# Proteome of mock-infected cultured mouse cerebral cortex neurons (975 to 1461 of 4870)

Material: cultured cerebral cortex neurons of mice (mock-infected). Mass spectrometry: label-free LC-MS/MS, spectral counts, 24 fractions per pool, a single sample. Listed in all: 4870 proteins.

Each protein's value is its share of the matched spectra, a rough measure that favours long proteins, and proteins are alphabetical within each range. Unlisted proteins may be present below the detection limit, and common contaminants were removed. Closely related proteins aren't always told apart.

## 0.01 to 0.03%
Acetoacetyl-CoA synthetase (Aacs); 4-aminobutyrate aminotransferase, mitochondrial (Abat); ATP-binding cassette sub-family D member 3 (Abcd3); ATP-binding cassette sub-family E member 1 (Abce1); ATP-binding cassette sub-family F member 2 (Abcf2); Complex I assembly factor ACAD9, mitochondrial (Acad9); Golgi resident protein GCP60 (Acbd3); Fatty acid CoA ligase Acsl3 (Acsl3); Actin-like protein 6A (Actl6a/Actl6b); Beta-centractin (Actr1b); Double-stranded RNA-specific adenosine deaminase (Adar); Activity-dependent neuroprotector homeobox protein (Adnp); Adenylosuccinate lyase (Adsl); Adenylosuccinate synthetase isozyme 2 (Adss2); Acylglycerol kinase, mitochondrial (Agk); Protein argonaute-1 (Ago1); Aminoacyl tRNA synthase complex-interacting multifunctional protein 2 (Aimp2); A-kinase anchor protein 12 (Akap12); Aldo-keto reductase family 1 member B1 (Akr1b1); Delta-1-pyrroline-5-carboxylate dehydrogenase, mitochondrial (Aldh4a1); Methylmalonate-semialdehyde/malonate-semialdehyde dehydrogenase [acylating], mitochondrial (Aldh6a1).
THO complex subunit 4 (Alyref); Amphiphysin (Amph); Annexin A5 (Anxa5); AP-1 complex subunit mu-1 (Ap1m1); RNA helicase aquarius (Aqr); Brefeldin A-inhibited guanine nucleotide-exchange protein 1 (Arfgef1); Rho GTPase-activating protein 21 (Arhgap21); Rho guanine nucleotide exchange factor 12 (Arhgef12); Rho guanine nucleotide exchange factor 2 (Arhgef2); ADP-ribosylation factor-like protein 3 (Arl3); PRA1 family protein 3 (Arl6ip5); Armadillo repeat-containing protein 10 (Armc10); Actin-related protein 2/3 complex subunit 3 (Arpc3); Beta-arrestin-1 (Arrb1); Atlastin-1 (Atl1); Sodium/potassium-transporting ATPase subunit beta-1 (Atp1b1); Phospholipid-transporting ATPase IA (Atp8a1); Probable phospholipid-transporting ATPase IIA (Atp9a); Ataxin-2 (Atxn2); Large proline-rich protein BAG6 (Bag6); Barrier-to-autointegration factor (Banf1).
Apoptosis regulator BAX (Bax); Pre-mRNA-splicing factor SPF27 (Bcas2); Branched-chain-amino-acid aminotransferase, cytosolic (Bcat1); B-cell lymphoma/leukemia 11B (Bcl11b); B-cell CLL/lymphoma 7 protein family member A (Bcl7a/Bcl7b/Bcl7c); Bcl-2-associated transcription factor 1 (Bclaf1); BRO1 domain-containing protein BROX (Brox); Transcription factor BTF3 homolog 4 (Btf3l4); Mitotic checkpoint protein BUB3 (Bub3); Calcium-binding protein 39 (Cab39); Voltage-dependent calcium channel subunit alpha-2/delta-1 (Cacna2d1); Calcium/calmodulin-dependent protein kinase type II subunit alpha (Camk2a); Calcium/calmodulin-dependent protein kinase type II subunit gamma (Camk2g); CaM kinase-like vesicle-associated protein (Camkv); Calmodulin-regulated spectrin-associated protein 1 (Camsap1); Calmodulin-regulated spectrin-associated protein 2 (Camsap2); Calmodulin-regulated spectrin-associated protein 3 (Camsap3); Cullin-associated NEDD8-dissociated protein 2 (Cand2); F-actin-capping protein subunit alpha-1 (Capza1); Chromobox protein homolog 3 (Cbx3); Cell division cycle protein 16 homolog (Cdc16).
Cadherin-2 (Cdh2); CDKN2A-interacting protein (Cdkn2aip); Protein CDV3 (Cdv3); Centromere protein V (Cenpv); Chromosome alignment-maintaining phosphoprotein 1 (Champ1); Calcium homeostasis endoplasmic reticulum protein (Cherp); Anamorsin (Ciapin1); Chloride intracellular channel protein 4 (Clic4); ATP-dependent Clp protease proteolytic subunit, mitochondrial (Clpp); N-acylneuraminate cytidylyltransferase (Cmas); Protein canopy homolog 2 (Cnpy2); COP9 signalosome complex subunit 3 (Cops3); COP9 signalosome complex subunit 5 (Cops5); Coronin-7 (Coro7); Cytochrome c oxidase subunit 5B, mitochondrial (Cox5b); Complexin-2 (Cplx2); Cleavage and polyadenylation specificity factor subunit 1 (Cpsf1); Cleavage and polyadenylation specificity factor subunit 2 (Cpsf2); Histone lysine acetyltransferase CREBBP (Crebbp); Adapter molecule crk (Crk); Tyrosine-protein kinase CSK (Csk).
Casein kinase II subunit beta (Csnk2b); Cleavage stimulation factor subunit 2 (Cstf2/Cstf2t); Transcriptional repressor CTCF (Ctcf); Catenin alpha-1 (Ctnna1); Beta-catenin-like protein 1 (Ctnnbl1); CTP synthase 1 (Ctps1); CTTNBP2 N-terminal-like protein (Cttnbp2nl); Cullin-4B (Cul4b); Protein CASP (Cux1); Cytochrome c, somatic (Cycs); CYFIP-related Rac1 interactor A (Cyria); DAZ-associated protein 1 (Dazap1); Dolichyl-diphosphooligosaccharide--protein glycosyltransferase 48 kDa subunit (Ddost); ATP-dependent RNA helicase DDX18 (Ddx18); ATP-dependent RNA helicase DDX19A (Ddx19a); ATP-dependent RNA helicase DDX39A (Ddx39a); Protein DEK (Dek); ATP-dependent RNA helicase DHX29 (Dhx29); ATP-dependent DNA/RNA helicase DHX36 (Dhx36); Putative ATP-dependent RNA helicase DHX57 (Dhx57); Protein diaphanous homolog 1 (Diaph1).
Death-inducer obliterator 1 (Dido1); Disco-interacting protein 2 homolog B (Dip2b); Exosome complex exonuclease RRP44 (Dis3); DIS3-like exonuclease 2 (Dis3l2); Disks large homolog 2 (Dlg2); Disks large homolog 3 (Dlg3); DnaJ homolog subfamily B member 11 (Dnajb11); DnaJ homolog subfamily C member 8 (Dnajc8); Dynamin-2 (Dnm2); DNA (cytosine-5)-methyltransferase 3A (Dnmt3a); Dedicator of cytokinesis protein 3 (Dock3); Developmentally-regulated GTP-binding protein 2 (Drg2); Elongation factor 1-alpha 2 (Eef1a2); EH domain-binding protein 1 (Ehbp1); Histone-lysine N-methyltransferase EHMT1 (Ehmt1); Eukaryotic translation initiation factor 3 subunit G (Eif3g); Eukaryotic translation initiation factor 3 subunit J-A (Eif3j1/Eif3j2); ELAV-like protein 2 (Elavl2/Elavl4); ELAV-like protein 4 (Elavl4); Elongin-B (Elob); Elongin-C (Eloc).
Elongator complex protein 3 (Elp3); ER membrane protein complex subunit 1 (Emc1); Echinoderm microtubule-associated protein-like 4 (Eml4); Protein enabled homolog (Enah); E1A-binding protein p400 (Ep400); Enhancer of rudimentary homolog (Erh); Erlin-2 (Erlin2); Endoplasmic reticulum resident protein 44 (Erp44); Eukaryotic peptide chain release factor subunit 1 (Etf1); Ena/VASP-like protein (Evl); RNA-binding protein EWS (Ewsr1); Exocyst complex component 2 (Exoc2); Exocyst complex component 4 (Exoc4); Exocyst complex component 5 (Exoc5); Exocyst complex component 8 (Exoc8); FAS-associated factor 2 (Faf2); Protein FAM114A2 (Fam114a2); Constitutive coactivator of PPAR-gamma-like protein 1 (FAM120A); rRNA 2'-O-methyltransferase fibrillarin (Fbl); F-BAR and double SH3 domains protein 2 (Fchsd2); Squalene synthase (Fdft1).
Peptidyl-prolyl cis-trans isomerase FKBP3 (Fkbp3); Peptidyl-prolyl cis-trans isomerase FKBP8 (Fkbp8); Protein flightless-1 homolog (Flii); Fragile X messenger ribonucleoprotein 1 (Fmr1); Formin-binding protein 1-like (Fnbp1l); FERM domain-containing protein 4A (Frmd4a); Fibronectin type III and SPRY domain-containing protein 1 (Fsd1); Ferritin light chain 1 (Ftl1); Alpha-ketoglutarate-dependent dioxygenase FTO (Fto); RNA-binding protein FXR1 (Fxr1); RNA-binding protein FXR2 (Fxr2); GRIP and coiled-coil domain-containing protein 2 (Gcc2); Ganglioside-induced differentiation-associated protein 1-like 1 (Gdap1l1); Lysophospholipase D GDPD1 (Gdpd1); Elongation factor G, mitochondrial (Gfm1); Glutaredoxin-3 (Glrx3); Glutamine synthetase (Glul); Glia maturation factor beta (Gmfb/Gmfg); Guanine nucleotide-binding protein G(i) subunit alpha-1 (Gnai1); Guanine nucleotide-binding protein G(i) subunit alpha-3 (Gnai3); Guanine nucleotide-binding protein G(s) subunit alpha isoforms XLas (Gnas).
Guanine nucleotide-binding protein G(I)/G(S)/G(O) subunit gamma-2 (Gng2); Gephyrin (Gphn); Neuronal membrane glycoprotein M6-a (Gpm6a); Growth factor receptor-bound protein 2 (Grb2); Beta-adrenergic receptor kinase 1 (Grk2); Glutathione S-transferase omega-1 (Gsto1); General transcription factor 3C polypeptide 1 (Gtf3c1); GTP-binding protein 1 (Gtpbp1); Guanylate cyclase soluble subunit beta-1 (Gucy1b1); Histone H1.0 (H1-0); Hydroxyacyl-coenzyme A dehydrogenase, mitochondrial (Hadh); Trifunctional enzyme subunit beta, mitochondrial (Hadhb); Hepatoma-derived growth factor-related protein 2 (Hdgfl2); HEAT repeat-containing protein 5B (Heatr5b); E3 ubiquitin-protein ligase HERC2 (Herc2); Hepatocyte growth factor-regulated tyrosine kinase substrate (Hgs); Hydroxymethylglutaryl-CoA lyase, mitochondrial (Hmgcl); Non-histone chromosomal protein HMG-14 (Hmgn1); Heme oxygenase 2 (Hmox2); GTPase HRas (Hras/Nras); Heat shock 70 kDa protein 12A (Hspa12a).
Heat shock 70 kDa protein 14 (Hspa14); Hsp70-binding protein 1 (Hspbp1); Isoleucine--tRNA ligase, mitochondrial (Iars2); Insulin-like growth factor 2 mRNA-binding protein 3 (Igf2bp3); Immunoglobulin superfamily member 3 (Igsf3); Protein Red (Ik); Inositol polyphosphate-4-phosphatase type I A (Inpp4a); Integrator complex subunit 3 (Ints3); Importin-4 (Ipo4); Ras GTPase-activating-like protein IQGAP1 (Iqgap1); Probable E3 ubiquitin-protein ligase IRF2BPL (Irf2bpl); Inositol 1,4,5-trisphosphate-gated calcium channel ITPR1 (Itpr1/Itpr2); Isovaleryl-CoA dehydrogenase, mitochondrial (Ivd); Lysine-specific histone demethylase 1A (Kdm1a); Lysine-specific demethylase 3B (Kdm3b); Kinesin-like protein KIF3B (Kif3b); Kinesin heavy chain isoform 5A (Kif5a); Kinesin light chain 2 (Klc2); Importin subunit alpha-3 (Kpna4/Kpna3); LanC-like protein 2 (Lancl2); Cytosol aminopeptidase (Lap3).
La-related protein 1 (Larp1); La-related protein 4B (Larp4b); LIM and SH3 domain protein 1 (Lasp1); DNA ligase 1 (Lig1); Prelamin-A/C (Lmna); Serine/threonine-protein kinase LMTK3 (Lmtk3); Alpha-2-macroglobulin receptor-associated protein (Lrpap1); Leucine-rich repeat-containing protein 40 (Lrrc40); Leucine-rich repeat-containing protein 47 (Lrrc47); U6 snRNA-associated Sm-like protein LSm4 (Lsm4); U6 snRNA-associated Sm-like protein LSm7 (Lsm7); Leukotriene A-4 hydrolase (Lta4h); Luc7-like protein 3 (Luc7l3); Acyl-protein thioesterase 2 (Lypla2); Protein LZIC (Lzic); MAP kinase-activating death domain protein (Madd); Mesencephalic astrocyte-derived neurotrophic factor (Manf); Mitogen-activated protein kinase 8 (Mapk8); Serine/threonine-protein kinase MARK1 (Mark1); Methyl-CpG-binding domain protein 3 (Mbd3); DNA replication licensing factor MCM5 (Mcm5).
NAD-dependent malic enzyme, mitochondrial (Me2); Methyl-CpG-binding protein 2 (Mecp2); Enoyl-[acyl-carrier-protein] reductase, mitochondrial (Mecr); Methionine aminopeptidase 1 (Metap1); Mitochondrial fission factor (Mff); [F-actin]-monooxygenase MICAL3 (Mical3); ATPase MORC2A (Morc2a); Myosin phosphatase Rho-interacting protein (Mprip); 3-mercaptopyruvate sulfurtransferase (Mpst); DNA mismatch repair protein Msh2 (Msh2); DNA mismatch repair protein Msh6 (Msh6); Cytochrome c oxidase subunit 2 (Mtco2); Myotrophin (Mtpn); MYG1 exonuclease (Myg1); NAC-alpha domain-containing protein 1 (Nacad); NEDD8-activating enzyme E1 regulatory subunit (Nae1); Nicotinamide phosphoribosyltransferase (Nampt); ATP-dependent (S)-NAD(P)H-hydrate dehydratase (Naxd); Condensin complex subunit 1 (Ncapd2); Protein NDRG1 (Ndrg1); Protein NDRG2 (Ndrg2).
NADH dehydrogenase [ubiquinone] 1 alpha subcomplex subunit 10, mitochondrial (Ndufa10); NADH dehydrogenase [ubiquinone] 1 beta subcomplex subunit 10 (Ndufb10); NADH dehydrogenase [ubiquinone] iron-sulfur protein 3, mitochondrial (Ndufs3); NADH dehydrogenase [ubiquinone] flavoprotein 2, mitochondrial (Ndufv2); Neurofilament medium polypeptide (Nefm); Neurofibromin (Nf1); NIF3-like protein 1 (Nif3l1); NmrA-like family domain-containing protein 1 (Nmral1); Glycylpeptide N-tetradecanoyltransferase 1 (Nmt1); Nuclear protein localization protein 4 homolog (Nploc4); Histone-lysine N-methyltransferase NSD2 (Nsd2); Sterol-4-alpha-carboxylate 3-dehydrogenase, decarboxylating (Nsdhl); 5'-nucleotidase domain-containing protein 3 (Nt5dc3); Nuclear pore complex protein Nup107 (Nup107); Nuclear pore complex protein Nup160 (Nup160); Nuclear pore complex protein Nup214 (Nup214); Nuclear pore complex protein Nup50 (Nup50); Nuclear valosin-containing protein-like (Nvl); Opioid growth factor receptor (Ogfr); Polyadenylate-binding protein 2 (Pabpn1); RNA polymerase II-associated factor 1 homolog (Paf1).
Platelet-activating factor acetylhydrolase IB subunit alpha2 (Pafah1b2); Platelet-activating factor acetylhydrolase IB subunit alpha1 (Pafah1b3); Serine/threonine-protein kinase PAK 1 (Pak1); Serine/threonine-protein kinase PAK 3 (Pak3); Paralemmin-1 (Palm); Bifunctional 3'-phosphoadenosine 5'-phosphosulfate synthase 1 (Papss1); Propionyl-CoA carboxylase beta chain, mitochondrial (Pccb); Pericentriolar material 1 protein (Pcm1); Protein-L-isoaspartate(D-aspartate) O-methyltransferase (Pcmt1); Protein RRP5 homolog (Pdcd11); Myomegalin (Pde4dip); Pyridoxal-dependent decarboxylase domain-containing protein 1 (Pdxdc1); Chronophin (Pdxp); Peroxisomal targeting signal 1 receptor (Pex5); Prefoldin subunit 5 (Pfdn5); Profilin-2 (Pfn2); 6-phosphogluconolactonase (Pgls); Phosphoglucomutase-1 (Pgm1); Glucose 1,6-bisphosphate synthase (Pgm2l1); Phosphoacetylglucosamine mutase (Pgm3); PHD finger protein 14 (Phf14).
PHD finger protein 6 (Phf6); Phosphatidylinositol 5-phosphate 4-kinase type-2 beta (Pip4k2b); Phosphatidylinositol transfer protein alpha isoform (Pitpna); Pleiotropic regulator 1 (Plrg1); Plexin-A1 (Plxna1); Plexin-B2 (Plxnb2); Mitochondrial-processing peptidase subunit alpha (Pmpca); Mitochondrial-processing peptidase subunit beta (Pmpcb); Protein phosphatase 1A (Ppm1a); Protein phosphatase 1 regulatory subunit 12A (Ppp1r12a); Protein phosphatase 1 regulatory subunit 14B (Ppp1r14b); Protein phosphatase 1 regulatory subunit 21 (Ppp1r21); Serine/threonine-protein phosphatase 2A 56 kDa regulatory subunit epsilon isoform (Ppp2r5e); Serine/threonine-protein phosphatase 2B catalytic subunit beta isoform (Ppp3cb); Serine/threonine-protein phosphatase 4 regulatory subunit 1 (Ppp4r1); Serine/threonine-protein phosphatase 4 regulatory subunit 2 (Ppp4r2); Serine/threonine-protein phosphatase 5 (Ppp5c); Prolyl endopeptidase-like (Prepl); Protein arginine N-methyltransferase 5 (Prmt5); U4/U6 small nuclear ribonucleoprotein Prp3 (Prpf3); Pre-mRNA-processing factor 40 homolog A (Prpf40a).
Phosphoribosyl pyrophosphate synthase-associated protein 2 (Prpsap2); Protein PRRC2B (Prrc2b); Proteasome subunit beta type-2 (Psmb2); 26S proteasome non-ATPase regulatory subunit 5 (Psmd5); Proteasome activator complex subunit 2 (Psme2); Prostaglandin E synthase 3 (Ptges3); Tyrosine-protein phosphatase non-receptor type 1 (Ptpn1); Tyrosine-protein phosphatase non-receptor type 11 (Ptpn11); Receptor-type tyrosine-protein phosphatase S (Ptprs); Pumilio homolog 1 (Pum1); Pyrroline-5-carboxylate reductase 2 (Pycr2); Dihydropteridine reductase (Qdpr); Ras-related protein Rab-11B (Rab11b); Ras-related protein Rab-1B (Rab1b); Ras-related protein Rab-35 (Rab35); Ras-related protein Rab-5A (Rab5a/Rab5b/Rab5c); Double-strand-break repair protein rad21 homolog (Rad21); mRNA export factor (Rae1); Ras-related protein Ral-A (Rala); Ral GTPase-activating protein subunit beta (Ralgapb); Ran-binding protein 3 (Ranbp3).
Ras-related protein Rap-1A (Rap1a/Rap1b); Rap guanine nucleotide exchange factor 2 (Rapgef2); Histone-binding protein RBBP4 (Rbbp4); Histone-binding protein RBBP7 (Rbbp7); RNA-binding protein 39 (Rbm39); RNA binding motif protein, X-linked-like-1 (Rbmxl1); RAB11-binding protein RELCH (Relch); Rho-related GTP-binding protein RhoB (Rhob); Rho family-interacting cell polarization regulator 1 (Ripor1); Retinaldehyde-binding protein 1 (Rlbp1); E3 ubiquitin-protein ligase BRE1A (Rnf20); Ribonuclease inhibitor (Rnh1); RNA-binding protein Ro60 (RO60); Large ribosomal subunit protein uL16 (Rpl10); Large ribosomal subunit protein uL1 (Rpl10a); Large ribosomal subunit protein uL5 (Rpl11); Large ribosomal subunit protein eL20 (Rpl18a); Large ribosomal subunit protein eL19 (Rpl19); Large ribosomal subunit protein eL24 (Rpl24); Large ribosomal subunit protein uL24 (Rpl26); Large ribosomal subunit protein eL27 (Rpl27).
Large ribosomal subunit protein eL31 (Rpl31); Regulation of nuclear pre-mRNA domain-containing protein 2 (Rprd2); Small ribosomal subunit protein uS15 (Rps13); Small ribosomal subunit protein eS19 (Rps19); Small ribosomal subunit protein eS24 (Rps24); Small ribosomal subunit protein eS25 (Rps25); Small ribosomal subunit protein eS28 (Rps28); Ribosomal protein S6 kinase alpha-5 (Rps6ka5); Ribonucleoside-diphosphate reductase large subunit (Rrm1); RNA polymerase-associated protein RTF1 homolog (Rtf1); Phosphatidylinositol-3-phosphatase SAC1 (Sacm1l); Deoxynucleoside triphosphate triphosphohydrolase SAMHD1 (Samhd1); Sorting and assembly machinery component 50 homolog (Samm50); SAP domain-containing ribonucleoprotein (Sarnp); Myotubularin-related protein 5 (Sbf1); Lysosome membrane protein 2 (Scarb2); Saccharopine dehydrogenase-like oxidoreductase (Sccpdh); Sec1 family domain-containing protein 1 (Scfd1); SCY1-like protein 2 (Scyl2); Vesicle-trafficking protein SEC22b (Sec22b); Selenide, water dikinase 1 (Sephs1).
Serpin H1 (Serpinh1); SEC14 domain and spectrin repeat-containing protein 1 (Sestd1); Histone-lysine N-methyltransferase SETD2 (Setd2); Splicing factor 3A subunit 2 (Sf3a2); Sideroflexin-3 (Sfxn3); Small glutamine-rich tetratricopeptide repeat-containing protein alpha (Sgta); Endophilin-B1 (Sh3glb1); Paired amphipathic helix protein Sin3a (Sin3a); Paired amphipathic helix protein Sin3b (Sin3b); Mitochondrial 2-oxoglutarate/malate carrier protein (Slc25a11); Amino acid transporter heavy chain SLC3A2 (Slc3a2); SWI/SNF-related matrix-associated actin-dependent regulator of chromatin subfamily B member 1 (Smarcb1); SWI/SNF complex subunit SMARCC1 (Smarcc1); SWI/SNF-related matrix-associated actin-dependent regulator of chromatin subfamily D member 1 (Smarcd1); SWI/SNF-related matrix-associated actin-dependent regulator of chromatin subfamily D member 3 (Smarcd3); SWI/SNF-related matrix-associated actin-dependent regulator of chromatin subfamily E member 1 (Smarce1); Structural maintenance of chromosomes protein 4 (Smc4); WD40 repeat-containing protein SMU1 (Smu1); Synaptosomal-associated protein 25 (Snap25); U5 small nuclear ribonucleoprotein 40 kDa protein (Snrnp40); Small nuclear ribonucleoprotein Sm D3 (Snrpd3).
Sorting nexin-1 (Snx1); Sorting nexin-2 (Snx2); Sorting nexin-27 (Snx27); Sorting nexin-6 (Snx6); C-Jun-amino-terminal kinase-interacting protein 4 (Spag9); Spastin (Spast); Cytospin-A (Specc1l); Spindlin-1 (Spin1); Proto-oncogene tyrosine-protein kinase Src (Src); Signal recognition particle subunit SRP54 (Srp54); Serine/arginine-rich splicing factor 4 (Srsf4); Serine/arginine-rich splicing factor 5 (Srsf5); Serine/arginine-rich splicing factor 7 (Srsf7); Cohesin subunit SA-1 (Stag1); Double-stranded RNA-binding protein Staufen homolog 2 (Stau2); Striatin-interacting protein 1 (Strip1); Syntaxin-1A (Stx1a); Syntaxin-7 (Stx7); Protein SGT1 homolog (Sugt1); Symplekin (Sympk); Synergin gamma (Synrg).
Synaptotagmin-1 (Syt1); Protein TANC2 (Tanc2); Serine/threonine-protein kinase TAO1 (Taok1); Tubulin-specific chaperone A (Tbca); T-box brain protein 1 (Tbr1); Tudor and KH domain-containing protein (Tdrkh); THO complex subunit 2 (Thoc2); THUMP domain-containing protein 1 (Thumpd1); TIP41-like protein (Tiprl); Tight junction protein 1 (Tjp1); Transmembrane emp24 domain-containing protein 10 (Tmed10); 182 kDa tankyrase-1-binding protein (Tnks1bp1); Transportin-3 (Tnpo3); TOM1-like protein 2 (Tom1l2); Mitochondrial import receptor subunit TOM40 homolog (Tomm40); DNA topoisomerase 3-beta-1 (Top3b); Tropomyosin alpha-1 chain (Tpm1); Tropomyosin alpha-4 chain (Tpm4); Transformer-2 protein homolog beta (Tra2b); Transcription intermediary factor 1-alpha (Trim24); Tripartite motif-containing protein 3 (Trim3).
Tripartite motif-containing protein 46 (Trim46); CCA tRNA nucleotidyltransferase 1, mitochondrial (Trnt1); Transformation/transcription domain-associated protein (Trrap); Tuberin (Tsc2); Tumor susceptibility gene 101 protein (Tsg101); Translin (Tsn); Tubulin alpha-1B chain (Tuba1b); Thioredoxin (Txn); Thioredoxin, mitochondrial (Txn2); Thioredoxin domain-containing protein 5 (Txndc5); Ubiquitin-associated protein 2 (Ubap2); Ubiquitin-conjugating enzyme E2 K (Ube2k); Ubiquitin-conjugating enzyme E2 N (Ube2n); Ubiquitin-conjugating enzyme E2 variant 2 (Ube2v2); Ubiquilin-2 (Ubqln2); E3 ubiquitin-protein ligase UBR5 (Ubr5); Ubiquitin carboxyl-terminal hydrolase isozyme L3 (Uchl3/Uchl4); Ubiquitin carboxyl-terminal hydrolase isozyme L5 (Uchl5); Uridine 5'-monophosphate synthase (Umps); Cytochrome b-c1 complex subunit 7 (Uqcrb); Ubiquitin carboxyl-terminal hydrolase 10 (Usp10).
Ubiquitin carboxyl-terminal hydrolase 15 (Usp15); Ubiquitin carboxyl-terminal hydrolase 24 (Usp24); Ubiquitin carboxyl-terminal hydrolase 4 (Usp4); Protein VAC14 homolog (Vac14); Vesicle-associated membrane protein 2 (Vamp2/Vamp3); Deubiquitinating protein VCPIP1 (Vcpip1); Vacuolar protein sorting-associated protein 26B (Vps26b); Vacuolar protein sorting-associated protein 51 homolog (Vps51); Vacuolar protein sorting-associated protein 52 homolog (Vps52); Serine/threonine-protein kinase VRK1 (Vrk1); WD repeat and FYVE domain-containing protein 3 (Wdfy3); WD repeat-containing protein 11 (Wdr11); WD repeat-containing protein 37 (Wdr37); tRNA (34-2'-O)-methyltransferase regulator WDR6 (Wdr6); WD repeat-containing protein 7 (Wdr7); Exportin-7 (Xpo7); Synaptobrevin homolog YKT6 (Ykt6); YLP motif-containing protein 1 (Ylpm1); Zinc finger C2HC domain-containing protein 1A (Zc2hc1a); Zinc finger CCCH domain-containing protein 14 (Zc3h14); Zinc finger CCCH domain-containing protein 4 (Zc3h4).
Zinc finger CCHC domain-containing protein 8 (Zcchc8); Zinc finger MYM-type protein 2 (Zmym2); Zinc finger MYM-type protein 4 (Zmym4); DBIRD complex subunit ZNF326 (Znf326).